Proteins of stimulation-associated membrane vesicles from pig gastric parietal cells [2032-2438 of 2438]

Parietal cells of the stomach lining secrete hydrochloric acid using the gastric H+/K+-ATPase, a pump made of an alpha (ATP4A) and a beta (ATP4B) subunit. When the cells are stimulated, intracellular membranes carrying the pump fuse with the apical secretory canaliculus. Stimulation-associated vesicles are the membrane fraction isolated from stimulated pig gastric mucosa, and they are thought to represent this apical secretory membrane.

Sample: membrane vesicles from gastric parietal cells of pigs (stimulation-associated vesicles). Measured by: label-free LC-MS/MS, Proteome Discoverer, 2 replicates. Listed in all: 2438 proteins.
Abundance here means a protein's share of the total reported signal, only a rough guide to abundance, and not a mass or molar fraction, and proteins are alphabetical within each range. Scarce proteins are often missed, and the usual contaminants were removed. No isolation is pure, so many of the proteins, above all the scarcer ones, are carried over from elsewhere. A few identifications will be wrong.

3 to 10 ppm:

| Gene | Protein id | Description |
| --- | --- | --- |
| A0A286ZP16 | A0A286ZP16 | Glutathione S-transferase |
| A0A8W4FJK6 | A0A8W4FJK6 | Carbonyl reductase (NADPH) |
| AAK1 | A0A5G2QJD9 | AP2-associated protein kinase 1 |
| ABCA5 | F1RV27 | Cholesterol transporter ABCA5 |
| ABCC4 | A0A287BBR6 | Cystic fibrosis transmembrane conductance regulator |
| ABCG2 | Q8MIB3 | Broad substrate specificity ATP-binding cassette transporter ABCG2 |
| ABHD1 | F1SED3 | Protein ABHD1 |
| ABLIM1 | F1S4V5 | Actin binding LIM protein 1 |
| ACADS | A0A4X1T5W3 | short-chain acyl-CoA dehydrogenase |
| ACADVL | A0A5G2R3E4 | Very long-chain specific acyl-CoA dehydrogenase, mitochondrial |
| ACSF2 | F1RT96 | Medium-chain acyl-CoA ligase ACSF2, mitochondrial |
| ADSL | F6QAM9 | Adenylosuccinate lyase |
| AGT | A0A287AJ51 | Angiotensinogen |
| AIMP2 | F1RFM7 | Aminoacyl tRNA synthase complex-interacting multifunctional protein 2 |
| ANO10 | F1SRD2 | Anoctamin |
| APRT | F1S6K5 | adenine phosphoribosyltransferase |
| ARAF | O19004 | Serine/threonine-protein kinase A-Raf |
| ARHGAP18 | F1S2Z5 | Rho GTPase activating protein 18 |
| ARRB1 | A0A286ZND1 | Beta-arrestin-1 |
| ARVCF | A0A8X9AEP8 | ARVCF delta catenin family member |
| ASL | A0A5G2R4F4 | Argininosuccinate lyase |
| ATAD3A | F1RJE4 | ATPase family AAA domain containing 3A |
| ATP6V1C1 | A0A287AXI2 | V-type proton ATPase subunit C |
| ATP7A | A0A5K1U0J0 | Copper-transporting ATPase 1 |
| BCAS1 | A0A287BI58 | Brain enriched myelin associated protein 1 |
| BICD2 | A0A287AJT8 | BICD cargo adaptor 2 |
| BLTP1 | F1RQM9 | Bridge-like lipid transfer protein family member 1 |
| BOLA2B | A0A287BAB5 | BolA-like protein 2 |
| C13H3orf52 | A0A287B0Y2 | Chromosome 13 C3orf52 homolog |
| C9H11orf54 | F1STK8 | Chromosome 9 C11orf54 homolog |
| CA13 | A0A287A767 | Carbonic anhydrase |
| CA8 | A0A4X1SLG9 | Carbonic anhydrase-related protein |
| CACNA2D1 | A0A287BIN3 | Calcium voltage-gated channel auxiliary subunit alpha2delta 1 |
| CADM1 | A0ABB5UQJ7 | Cell adhesion molecule 1 |
| CAMK2G | A0A287BCC5 | calcium/calmodulin-dependent protein kinase |
| CAPG | A0A287B8B6 | Macrophage-capping protein |
| CAPN9 | F1RG55 | Calpain-9 |
| CARD19 | A0A5G2QYA2 | Caspase recruitment domain-containing protein 19 |
| CD2 | K7GSI1 | T-cell surface antigen CD2 |
| CD38 | A0A5G2QDP6 | ADP-ribosyl cyclase/cyclic ADP-ribose hydrolase 1 |
| CD40 | Q8SQ34 | Tumor necrosis factor receptor superfamily member 5 |
| CDC25C | F1RH78 | GDNF family receptor alpha-3 |
| CDS1 | A0A286ZZ71 | Phosphatidate cytidylyltransferase |
| CFL2 | Q5G6V9 | Cofilin-2 |
| CHCHD6 | A0A286ZX90 | Coiled-coil-helix-coiled-coil-helix domain containing 6 |
| CHMP2B | A0A287A1F6 | Charged multivesicular body protein 2B |
| CHMP4C | A0A8W4F7C9 | Charged multivesicular body protein 4C |
| CKAP5 | A0A287AK10 | Cytoskeleton-associated protein 5 |
| COA6 | F1RGW3 | Cytochrome c oxidase assembly factor 6 homolog |
| CORO1A | A0A287BDS7 | Coronin |
| CPPED1 | A0A5G2QI52 | Serine/threonine-protein phosphatase CPPED1 |
| CRIP2 | A0A5G2QBE4 | Cysteine-rich protein 2 |
| CYP2S1 | M3VK37 | Cytochrome P450 |
| DCPS | Q8MIZ3 | m7GpppX diphosphatase |
| DCUN1D3 | F1RPB5 | DCN1-like protein |
| DDX5 | A0A287BLH5 | Probable ATP-dependent RNA helicase DDX5 |
| DDX6 | F1SAJ5 | Probable ATP-dependent RNA helicase DDX6 |
| DHX32 | A0A286ZXY3 | Putative pre-mRNA-splicing factor ATP-dependent RNA helicase DHX32 |
| DLG4 | A0A286ZUM2 | Discs large MAGUK scaffold protein 4 |
| DNAJB2 | A0A5G2R3C4 | DnaJ heat shock protein family (Hsp40) member B2 |
| DNAJC13 | A0A286ZQV5 | DnaJ heat shock protein family (Hsp40) member C13 |
| DUSP3 | A0A480UG54 | Dual specificity protein phosphatase |
| DYNC1LI1 | A0A287AIW3 | Dynein light intermediate chain |
| EIF2A | A0A5G2RAB3 | Eukaryotic translation initiation factor 2A |
| EIF3G | A0A5G2QGD0 | Eukaryotic translation initiation factor 3 subunit G |
| ELOB | F1SUG4 | Elongin-B |
| ENG | P37176 | Endoglin |
| ENOSF1 | I3LC92 | Mitochondrial enolase superfamily member 1 |
| EPHA2 | F1SUT8 | Ephrin type-A receptor 2 |
| EXOC1 | A0A287B229 | Exocyst complex component 1 |
| F9 | F1RQ75 | Coagulation factor IX |
| FAM107B | A0A287B8I3 | Family with sequence similarity 107 member B |
| FAM114A1 | A0A5G2QMA5 | Family with sequence similarity 114 member A1 |
| FERMT1 | F1SBL4 | FERM domain containing kindlin 1 |
| GAK | A0A5G2QQ26 | Cyclin-G-associated kinase |
| GALK1 | A0A5G2QDU1 | Galactokinase |
| GBE1 | A0A287AII8 | 1,4-alpha-glucan branching enzyme |
| GGA1 | A0A8W4FIG9 | Golgi associated, gamma adaptin ear containing, ARF binding protein 1 |
| GLTP | A0A286ZLH2 | Glycolipid transfer protein |
| GMPPA | I3LUP1 | Mannose-1-phosphate guanylyltransferase regulatory subunit alpha |
| GMPR | F1RUJ4 | GMP reductase |
| GNA14 | A4L2Z4 | Guanine nucleotide-binding protein subunit alpha |
| GRTP1 | A0A287A4K3 | Growth hormone regulated TBC protein 1 |
| H1-10 | A0A8W4FQL0 | H1.10 linker histone |
| HPRT1 | A0A287AD45 | Hypoxanthine phosphoribosyltransferase |
| HSD17B10 | K7GP28 | 3-hydroxyacyl-CoA dehydrogenase type-2 |
| HSPH1 | A0A5G2QV59 | Heat shock protein 105 kDa |
| IGSF8 | A0A4X1VP56 | Immunoglobulin superfamily member 8 |
| ISG15 | A0A287AB58 | Ubiquitin-like protein ISG15 |
| ISYNA1 | A0A287AXJ7 | Inositol-3-phosphate synthase 1 |
| ITGA8 | F1RW86 | Integrin alpha-8 |
| ITIH4 | A0A5G2R7M3 | Inter-alpha-trypsin inhibitor heavy chain 4 |
| KCTD14 | A0A287AC80 | Potassium channel tetramerization domain containing 14 |
| KHDRBS1 | I3LP11 | KH domain-containing, RNA-binding, signal transduction-associated protein 1 |
| KTN1 | F1SSN5 | Kinectin 1 |
| LANCL2 | A0A287AQ33 | LanC-like protein 2 |
| LDAH | I3L9Q4 | Lipid droplet-associated hydrolase |
| LGALS8 | F1RGZ0 | Galectin |
| LMNA | A0A480NRZ3 | Prelamin-A/C |
| LOC100154179 | A0A480K5T2 | Golgi pH regulator A isoform 1 |
| LOC100156325 | A0A287BH21 | Serpin domain-containing protein |
| LOC100523213 | F1RL06 | Ig-like domain-containing protein |
| LOC110255331 | A0A286ZVQ0 | Uncharacterized protein |
| LOC110259265 | A0A287BIA5 | Uncharacterized protein |
| LSM6 | A0A4X1VI63 | U6 snRNA-associated Sm-like protein LSm6 |
| MFSD10 | A0A480VW61 | Major facilitator superfamily domain-containing protein 10 |
| MMP14 | A0A8D1E6Y8 | Matrix metalloproteinase-14 |
| MMP15 | F1RFS7 | Membrane-type matrix metalloproteinase 1 |
| MUC6 | A0A8W4FQJ0 | Mucin 6, oligomeric mucus/gel-forming/pseudo |
| NAP1L1 | F1SGD7 | Nucleosome assembly protein 1 like 1 |
| NDUFS2 | F1S1A8 | NADH dehydrogenase [ubiquinone] iron-sulfur protein 2, mitochondrial |
| NEDD4 | A0A286ZTS7 | E3 ubiquitin-protein ligase |
| NIPAL3 | A0A287A4V7 | NIPA like domain containing 3 |
| NT5C3A | I3LCJ3 | 5'-nucleotidase |
| NUTF2 | A0A4X1UDL5 | Nuclear transport factor 2 |
| PAK4 | A0A480YBA9 | non-specific serine/threonine protein kinase |
| PALLD | A0A287BPI5 | Palladin |
| PALM | A0A286ZKH7 | Paralemmin-1 |
| PATJ | A0A286ZIN2 | InaD-like protein |
| PBXIP1 | F1RGP4 | PBX homeobox interacting protein 1 |
| PDE8A | F1RI93 | Phosphodiesterase |
| PDLIM7 | A0A8W4FLI0 | PDZ and LIM domain protein 7 |
| PFDN2 | F1S192 | Prefoldin subunit 2 |
| PFN2 | I3L660 | Profilin |
| PGAP1 | I3LKB2 | GPI inositol-deacylase |
| PGM5 | F1SJE6 | Phosphoglucomutase 5 |
| PIGG | A0A5G2QC82 | Phosphatidylinositol glycan anchor biosynthesis class G |
| PLPBP | F1RX84 | Pyridoxal phosphate homeostasis protein |
| PPP1R7 | A0A8D0TG57 | Protein phosphatase 1 regulatory subunit 7 |
| PPP5C | F1RM25 | Serine/threonine-protein phosphatase |
| PRMT5 | A0A5G2QRI8 | Protein arginine N-methyltransferase 5 |
| PRPS1 | F2Z572 | Ribose-phosphate pyrophosphokinase 1 |
| PSMD12 | A0A4X1SWC8 | 26S proteasome non-ATPase regulatory subunit 12 |
| PURA | A0A5G2RGK0 | Purine rich element binding protein A |
| QPCTL | A0A286ZMY2 | Glutaminyl-peptide cyclotransferase-like protein |
| RAB12 | A0A286ZMQ7 | Ras-related protein Rab-12 |
| RAC3 | A0A287ATV4 | small monomeric GTPase |
| RAP2C | I3LH60 | Ras-related protein Rap-2 |
| RCC2 | A0A287ANK4 | Regulator of chromosome condensation 2 |
| RO60 | A0A287B6J4 | RNA-binding protein RO60 |
| RTCA | A0A5G2RLE0 | RNA 3'-terminal phosphate cyclase |
| S100A13 | A0A287BEK8 | Protein S100-A13 |
| SBDS | F1RJJ3 | Ribosome maturation protein SBDS |
| SCTR | I3LFB5 | Secretin receptor |
| SEPTIN11 | A0A8W4F7D9 | Septin |
| SIRPA | M9MMN6 | Signal regulatory protein alpha |
| SLA-7 | A0ABB5UP64 | MHC class I antigen 7 |
| SLC35B3 | F1RV99 | Adenosine 3'-phospho 5'-phosphosulfate transporter 2 |
| SLC39A7 | Q29175 | Zinc transporter SLC39A7 |
| SLC46A1 | I3L9X9 | Proton-coupled folate transporter |
| SLC66A3 | F1SAA6 | Solute carrier family 66 member 3 |
| SMPD3 | A0A287AXH1 | Sphingomyelin phosphodiesterase 3 |
| SNRPD3 | F2Z4Y0 | Small nuclear ribonucleoprotein Sm D3 |
| SNX27 | A0A5G2QNG8 | Sorting nexin-27 |
| SNX5 | F1SBI1 | Sorting nexin |
| SRP68 | F1RW08 | Signal recognition particle subunit SRP68 |
| SRP72 | F1RTV6 | Signal recognition particle subunit SRP72 |
| SRSF2 | Q06A98 | Serine/arginine-rich splicing factor 2 |
| STAT2 | O02799 | Signal transducer and activator of transcription 2 |
| STK39 | A0A5G2QZU5 | non-specific serine/threonine protein kinase |
| STXBP5 | A0A287BBD6 | Syntaxin-binding protein 5 |
| TAF15 | A0A5G2RGR9 | TATA-box binding protein associated factor 15 |
| TAP1 | A5D9J3 | Antigen peptide transporter 1 |
| TAP2 | F1RQ21 | Antigen peptide transporter 2 |
| TBCD | F1RZZ1 | Tubulin-specific chaperone D |
| TCEA1 | A0A287A2F9 | Transcription elongation factor |
| TEX264 | F1SIZ4 | Testis expressed 264, ER-phagy receptor |
| TFF2 | A0A4X1TI83 | Trefoil factor 2 |
| TMEM171 | A0A8D0TB45 | Transmembrane protein 171 |
| TMEM9 | A0A287A7D1 | Transmembrane protein 9 |
| TNFRSF1A | A0A286ZVH7 | Tumor necrosis factor receptor superfamily member 1A |
| TNS1 | A0A5G2R986 | Tensin 1 |
| TRAPPC9 | A0A8W4FKK1 | Trafficking protein particle complex subunit 9 |
| TSN | A0A286ZHZ3 | Translin |
| TYRO3 | F1SSV9 | Tyrosine-protein kinase receptor TYRO3 |
| UAP1 | A0A480KKH4 | UDP-N-acetylhexosamine pyrophosphorylase |
| UBA52 | F1S911 | Ubiquitin-ribosomal protein eL40 fusion protein |
| UBE2D2 | Q06AA9 | Ubiquitin-conjugating enzyme E2 D2 |
| USP9X | A0A287ACW6 | ubiquitinyl hydrolase 1 |
| VARS1 | A0A287BPW4 | Valine--tRNA ligase |
| VPS28 | A0A4X1UQN2 | Vacuolar protein sorting-associated protein 28 homolog |
| VTN | P48819 | Vitronectin |
| WARS1 | F1SAP4 | Tryptophan--tRNA ligase, cytoplasmic |
| WASHC5 | F1RRR5 | WASH complex subunit 5 |
| WDFY1 | I3LBP0 | WD repeat and FYVE domain containing 1 |
| WIPF2 | F1RXC5 | WAS/WASL-interacting protein family member 2 |
| XYLT2 | F1RT78 | Xylosyltransferase 2 |

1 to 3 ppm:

| Symbol | Accession | Protein |
| --- | --- | --- |
| A0A286ZUL8 | A0A286ZUL8 | Ig-like domain-containing protein |
| A0A287A895 | A0A287A895 | Kalirin |
| A0A5G2QXT5 | A0A5G2QXT5 | Ig-like domain-containing protein |
| AACS | A0A5G2QUK6 | Acetoacetyl-CoA synthetase |
| ABCA6 | I3LPG9 | ATP binding cassette subfamily A member 6 |
| ACAD9 | I3LUR5 | Complex I assembly factor ACAD9, mitochondrial |
| ACSS2 | A0A287BEZ5 | Propionate--CoA ligase |
| ACTR10 | I3LHK5 | Actin-related protein 10 |
| ACYP2 | A0A4X1W6M0 | Acylphosphatase |
| ADD1 | A0A286ZR45 | Alpha-adducin |
| AGL | A0A4X1TV38 | Glycogen debranching enzyme |
| AIP | A0A4X1T3G1 | AH receptor-interacting protein |
| ALDH16A1 | A0A287AEA5 | Aldehyde dehydrogenase 16 family member A1 |
| ALDOB | A0A286ZZC9 | Fructose-bisphosphate aldolase |
| ALG12 | F1RXR3 | Mannosyltransferase |
| ANKRD13A | A0A287AJ61 | Ankyrin repeat domain 13A |
| ANXA13 | A0A287A080 | Annexin |
| API5 | A0A4X1SI91 | Apoptosis inhibitor 5 |
| ARF5 | A0A8W4FKQ8 | ADP-ribosylation factor |
| ARL5A | A0A287A3R6 | ADP ribosylation factor like GTPase 5A |
| ATG9A | A0A286ZVF1 | Autophagy-related protein 9 |
| ATIC | B3VMR0 | Bifunctional purine biosynthesis protein ATIC |
| ATP11B | A0A287B7S6 | Phospholipid-transporting ATPase |
| ATP13A2 | F1SUR9 | Polyamine-transporting ATPase 13A2 |
| ATP13A3 | A0A286ZYZ2 | Polyamine-transporting ATPase 13A3 |
| ATP6V1D | A0A8D1QK84 | V-type proton ATPase subunit D |
| ATP9B | F1SNN7 | Phospholipid-transporting ATPase |
| B3GNT2 | F1SIW5 | Hexosyltransferase |
| BCAP29 | A0A4X1V4F7 | B-cell receptor-associated protein |
| BCS1L | A0A287AKM3 | Mitochondrial chaperone BCS1 |
| BNIP1 | A0A4X1UAX1 | BCL2 interacting protein 1 |
| BZW1 | A0A287BJF3 | Basic leucine zipper and W2 domains 1 |
| BZW2 | A0A286ZT34 | eIF5-mimic protein 1 |
| CCNYL1 | I3L5S3 | Cyclin Y like 1 |
| CD14 | A2SW51 | Monocyte differentiation antigen CD14 |
| CD46 | A0A287B5I6 | Membrane cofactor protein |
| CDC42BPA | A0A286ZYD7 | Serine/threonine-protein kinase MRCK alpha |
| CERT1 | I3LGX5 | Ceramide transfer protein |
| CFH | A0A287BD18 | Complement factor H |
| CFTR | A0A286ZZ96 | Cystic fibrosis transmembrane conductance regulator |
| CRAT | A0A287AVT7 | Carnitine O-acetyltransferase |
| CSE1L | I3LPP4 | Exportin-2 |
| CSK | F1SJ27 | Tyrosine-protein kinase |
| CUL5 | A0A5G2R2M6 | Cullin 5 |
| DDX19B | A0A287A7S7 | RNA helicase |
| DEK | A0A5G2QII0 | Protein DEK |
| DEPTOR | A0A480DP04 | DEP domain-containing mTOR-interacting protein |
| DIPK1B | F1RVZ5 | Divergent protein kinase domain 1B |
| DOP1B | F1SGX3 | DOP1 leucine zipper like protein B |
| DPYD | F1S550 | Dihydropyrimidine dehydrogenase |
| DSP | F1RW75 | Desmoplakin |
| ECHDC1 | F1S2X3 | Ethylmalonyl-CoA decarboxylase |
| EFHD2 | F1SUW3 | EF-hand domain family member D2 |
| EIF1AX | A0A287AKZ5 | Eukaryotic translation initiation factor 4C |
| EIF2B4 | A0A287AKW8 | Translation initiation factor eIF2B subunit delta |
| EIF3F | A0A287ARI1 | Eukaryotic translation initiation factor 3 subunit F |
| EIF4G2 | A0A4X1TP96 | Eukaryotic translation initiation factor 4 gamma 2 |
| EIF5 | A0A287A7Q7 | Eukaryotic translation initiation factor 5 |
| EMB | A0A5G2QVG4 | Embigin |
| ENAH | A0A287AF78 | Protein enabled homolog |
| EPHB2 | F1STZ2 | Ephrin type-B receptor 2 |
| EPHB4 | F1RMX5 | receptor protein-tyrosine kinase |
| EPS15 | A0A5G2QFX7 | Epidermal growth factor receptor pathway substrate 15 |
| EXOC8 | A0A287AA07 | Exocyst complex component 8 |
| FBLN5 | F1SD87 | Fibulin-5 |
| FGD4 | A0A287BMW9 | Dynamin-1-like protein |
| FLII | A0A480HZP7 | Protein flightless-1 homolog |
| FUBP1 | F1S9S9 | Far upstream element-binding protein 1 |
| GART | A0A8W4FJW8 | Trifunctional purine biosynthetic protein adenosine-3 |
| GHSR | A0A5S6I229 | Growth hormone secretagogue receptor type 1 |
| GNPDA1 | A0A287AHC2 | Glucosamine-6-phosphate isomerase |
| GORASP1 | A0A5G2QS11 | Golgi reassembly stacking protein 1 |
| GPS1 | A0A287AAK1 | COP9 signalosome complex subunit 1 |
| GPX3 | A0A287AIJ3 | glutathione peroxidase |
| GRHPR | F1ST73 | Glyoxylate reductase/hydroxypyruvate reductase |
| GRK6 | A0A287AM21 | G protein-coupled receptor kinase |
| GRN | A0A5G2R1P5 | Progranulin |
| HCK | A0A287BSA9 | Tyrosine-protein kinase |
| HMGA1 | A0A286ZLG6 | High mobility group protein HMG-I/HMG-Y |
| HNRNPF | F1RG16 | Heterogeneous nuclear ribonucleoprotein F |
| HNRNPR | M3V815 | Heterogeneous nuclear ribonucleoprotein R isoform X2 |
| HPCA | Q06AT1 | Neuron-specific calcium-binding protein hippocalcin |
| HUWE1 | F1RUH0 | E3 ubiquitin-protein ligase HUWE1 |
| HYI | A0A480XGR1 | Putative hydroxypyruvate isomerase |
| IDH3A | A0A480S312 | Isocitrate dehydrogenase |
| IGFBP2 | P24853 | Insulin-like growth factor-binding protein 2 |
| IMPDH1 | F1SML7 | Inosine-5'-monophosphate dehydrogenase |
| ISOC1 | A0A5G2QNV7 | Isochorismatase domain-containing protein 1 |
| KCNJ16 | A0A287ATP3 | Inward rectifier potassium channel 16 |
| KGD4 | A0A8D1N461 | Alpha-ketoglutarate dehydrogenase subunit 4 |
| KRT7 | A0A287AG48 | Keratin, type II cytoskeletal 7 |
| LMO7 | A0A287AFH8 | LIM domain 7 |
| LOC100516628 | A0A480QK70 | UDP-glucuronosyltransferase |
| LOC100626015 | A0A287BG93 | Nodal modulator 1 |
| LOC110255360 | F1RMQ6 | VLIG-type G domain-containing protein |
| LRCH1 | F1RK06 | Leucine rich repeats and calponin homology domain containing 1 |
| LRP10 | A0A287AW22 | Low-density lipoprotein receptor-related protein 10 |
| LRPAP1 | F1S8M9 | Alpha-2-macroglobulin receptor-associated protein |
| LRRC26 | A0A287BIH0 | Leucine rich repeat containing 26 |
| LRRFIP1 | A0A5G2QS97 | LRR binding FLII interacting protein 1 |
| MPI | A0A287BNZ5 | Mannose-6-phosphate isomerase |
| MYBBP1A | A0A286ZYY8 | MYB binding protein 1a |
| NAA15 | A0A8W4FI36 | N-alpha-acetyltransferase 15, NatA auxiliary subunit |
| NHLRC2 | F1S5H7 | NHL repeat-containing protein 2 |
| NONO | A0A287BK25 | Non-POU domain-containing octamer-binding protein |
| OSBPL1A | F1SBB0 | Oxysterol-binding protein |
| PACS1 | A0A287BMC4 | Phosphofurin acidic cluster sorting protein 1 |
| PAFAH1B2 | A0A4X1SWN4 | Platelet-activating factor acetylhydrolase IB subunit alpha2 |
| PAG1 | F1RXA1 | Phosphoprotein membrane anchor with glycosphingolipid microdomains 1 |
| PALS2 | A0A4X1U2R8 | MAGUK p55 subfamily member 6 isoform X1 |
| PAPSS2 | A0A8W4FHX2 | 3'-phosphoadenosine 5'-phosphosulfate synthase 2 |
| PDLIM1 | F1SC51 | PDZ and LIM domain 1 |
| PLCB1 | A0A480K9S0 | 1-phosphatidylinositol 4,5-bisphosphate phosphodiesterase |
| PLCB3 | F1RQ08 | 1-phosphatidylinositol 4,5-bisphosphate phosphodiesterase |
| PLXNA4 | A0A480W7U2 | Plexin-A4 |
| PPP1R16A | A0A287BMB4 | Alanine aminotransferase 1 |
| PPP2R5D | A0A287BGB1 | Serine/threonine-protein phosphatase 2A 56 kDa regulatory subunit |
| PRKAA2 | Q28948 | 5'-AMP-activated protein kinase catalytic subunit alpha-2 |
| PRKCI | A0A286ZLS5 | Protein kinase C |
| PROS1 | A0A287A6Q0 | Vitamin K-dependent protein S |
| PTER | A0A481AHI1 | N-acetyltaurine hydrolase |
| PTN | P79281 | Pleiotrophin |
| PTPN6 | A0A4X1UZH9 | Tyrosine-protein phosphatase non-receptor type |
| PURB | A0A287A4H2 | Purine rich element binding protein B |
| Q29550 | Q29550 | Liver carboxylesterase |
| RAB11FIP1 | F1RZJ0 | Rab11 family-interacting protein 1 |
| RAB30 | F2Z5W1 | Ras-related protein Rab-30 |
| RAB6B | A0A5G2R1S2 | Ras-related protein Rab-6B |
| RBKS | A0A287A7K4 | Ribokinase |
| RECK | A0A5G2QZJ2 | Reversion-inducing cysteine-rich protein with Kazal motifs |
| RMND1 | A0A287AVV0 | Required for meiotic nuclear division 1 homolog |
| ROCK1 | A0A5G2QIS7 | Rho-associated protein kinase |
| RSPRY1 | F1RF31 | Ring finger and SPRY domain containing 1 |
| RTN1 | I3L6J1 | Reticulon |
| SEC24B | F1S129 | Protein transport protein Sec24B isoform a |
| SELENOS | F1SR90 | Selenoprotein S |
| SERBP1 | F1S827 | Plasminogen activator inhibitor 1 RNA-binding protein isoform 1 |
| SERF2 | A0A5G2QPV8 | Small EDRK-rich factor 2 |
| SERPINA3-2 | A0A8W4FLG3 | Alpha-1-antichymotrypsin 2 |
| SERPINI1 | A0A5G2QE31 | Serpin family I member 1 |
| SH3GL2 | A0A8D1Y277 | SH3 domain containing GRB2 like 2, endophilin A1 |
| SLA-11 | K7GLN3 | Histocompatibility antigen, class I |
| SLA-8 | A0A287ASQ8 | MHC class I antigen 8 |
| SLC26A7 | A0A5G2QSN7 | Anion exchange transporter |
| SPTBN2 | A0A287B3A4 | Spectrin beta chain |
| SRSF3 | A0A4X1SUA0 | Serine/arginine-rich splicing factor 3 |
| STRADB | A0A287BSX8 | STE20-related kinase adapter protein beta |
| SUB1 | A0A8D0WDE3 | Activated RNA polymerase II transcriptional coactivator p15 |
| TACC1 | A0A287BJ18 | Transforming acidic coiled-coil-containing protein 1 isoform 10 |
| THOP1 | A0A287AJM8 | Thimet oligopeptidase |
| TMEM134 | F1RUZ5 | Transmembrane protein 134 |
| TMEM41B | A0A286ZID7 | Transmembrane protein 41B |
| TNPO1 | A0A287ATU4 | Transportin-1 |
| TNS2 | F1SGG0 | Tensin 2 |
| TPST2 | A0A286ZRJ8 | Protein-tyrosine sulfotransferase |
| U2AF2 | A0A481APG3 | Splicing factor U2AF subunit |
| UBA5 | A0A5G2QX22 | Ubiquitin-like modifier-activating enzyme 5 |
| UBTD2 | A0A4X1UCP1 | Ubiquitin domain containing 2 |
| UFL1 | F1RY04 | E3 UFM1-protein ligase 1 |
| USP6NL | F1RUN1 | USP6 N-terminal-like protein |
| VPS13A | A0A5G2QS63 | Vacuolar protein sorting 13 homolog A |
| VPS35L | I3L667 | VPS35 endosomal protein-sorting factor-like |
| VPS36 | A0A287BK32 | Vacuolar protein-sorting-associated protein 36 |
| XPO1 | A0A4X1WBE0 | Exportin-1 |
| ZDHHC14 | A0A287AYT6 | Palmitoyltransferase |
| ZDHHC16 | A0A4X1U9U9 | Palmitoyltransferase |

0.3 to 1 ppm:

| Gene name | Accession | Protein name |
| --- | --- | --- |
| ADD3 | A0A4X1TEQ8 | Adducin 3 |
| ALDH3B2 | V9GZ89 | Aldehyde dehydrogenase |
| ANK1 | F1SE30 | Ankyrin-1 |
| ARFGEF3 | A0A287BAG5 | ARFGEF family member 3 |
| ATP6V1F | A0A8D1H0W9 | V-type proton ATPase subunit F |
| AUH | F1RN10 | AU RNA binding methylglutaconyl-CoA hydratase |
| CLIC2 | A0A4X1T8K6 | Chloride intracellular channel protein |
| CPNE2 | A0A287AKE4 | Copine-2 |
| CPNE4 | F1RX25 | Copine-4 |
| CPNE8 | I3LB11 | Copine-8 |
| DAAM2 | A0A5G2QHM6 | Dishevelled associated activator of morphosis 2 |
| DPYSL3 | F1RLZ7 | Dihydropyrimidinase like 3 |
| EFTUD2 | F1RQZ9 | 116 kDa U5 small nuclear ribonucleoprotein component |
| EHHADH | A0A4X1UHY1 | Peroxisomal bifunctional enzyme |
| ENO3 | A0A5G2R7R6 | Beta-enolase |
| EXOC2 | F1RXP8 | Exocyst complex component 2 |
| FUT4 | A0A8W4FN42 | Fucosyltransferase |
| HSD17B4 | I3LEF8 | Peroxisomal multifunctional enzyme type 2 |
| ITPR2 | I3LPN5 | Inositol 1,4,5-trisphosphate receptor |
| LOC100739508 | F1RVN0 | glutathione transferase |
| MET | Q2QLE0 | Hepatocyte growth factor receptor |
| MTOR | F1RHR8 | Serine/threonine-protein kinase mTOR |
| MX1 | P27594 | Interferon-induced GTP-binding protein Mx1 |
| NAE1 | A0A287AZJ9 | NEDD8-activating enzyme E1 regulatory subunit |
| NAGLU | A0A5G2QHV1 | Alpha-N-acetylglucosaminidase |
| NOSTRIN | A0A5G2QEY8 | Nostrin |
| PC | A0A8W4F6F0 | Pyruvate carboxylase |
| PDZD8 | F1S4R6 | PDZ domain-containing protein 8 |
| PI4K2B | I3LH36 | Phosphatidylinositol 4-kinase type 2 |
| PPIE | A0A286ZJY9 | Peptidyl-prolyl cis-trans isomerase E |
| PRPF8 | F1RHH8 | Pre-mRNA-processing-splicing factor 8 |
| PTPN23 | A0A287AFP0 | Tyrosine-protein phosphatase non-receptor type 23 |
| RAB34 | A0A5G2QND9 | Ras-related protein Rab-34 |
| RABEP2 | A0A287AFL3 | Rab GTPase-binding effector protein 2 |
| RPL26L1 | F2Z5N5 | 60S ribosomal protein L26-like 1 isoform X1 |
| SLC12A7 | A0A287BE45 | Solute carrier family 12 member 7 |
| SLC5A5 | Q9GJX7 | Sodium iodide symporter |
| SNRPD2 | A0A8D1FPW3 | Small nuclear ribonucleoprotein Sm D2 |
| SUCLA2 | O97580 | Succinate--CoA ligase [ADP-forming] subunit beta, mitochondrial |
| TBC1D8B | K7GLS0 | TBC1 domain family member 8B |
| TMEM192 | A0A8D0MB47 | Transmembrane protein 192 |
| TMEM59 | A0A287BHR9 | Transmembrane protein 59 |
| TWF2 | A0A5G2Q7I8 | Twinfilin actin binding protein 2 |
| UAP1L1 | A0A287AAG0 | UDP-N-acetylhexosamine pyrophosphorylase-like protein 1 |
| USP24 | I3LGC6 | Ubiquitin carboxyl-terminal hydrolase 24 |
| ZDHHC9 | F1RTH7 | Palmitoyltransferase |

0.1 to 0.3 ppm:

| Id | Accession | Name |
| --- | --- | --- |
| CCDC126 | A0A286ZZT8 | Coiled-coil domain containing 126 |
| CDK5RAP1 | F1S4Z9 | Alpha-1-syntrophin |
| CYP2C297 | A0A8W4FFT3 | unspecific monooxygenase |
| DLG3 | F1RTL4 | Discs large MAGUK scaffold protein 3 |
| F1SNX3 | F1SNX3 | Catenin alpha-2 |
| LOC100152566 | A0A287A5Z0 | N-acetyllactosaminide beta-1,6-N-acetylglucosaminyl-transferase |
| SH3GLB1 | A0A288CG11 | Endophilin-B1 |

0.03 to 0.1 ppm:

| Gene | Accession | Name |
| --- | --- | --- |
| FBN2 | A0A5G2QM06 | Fibrillin-2 |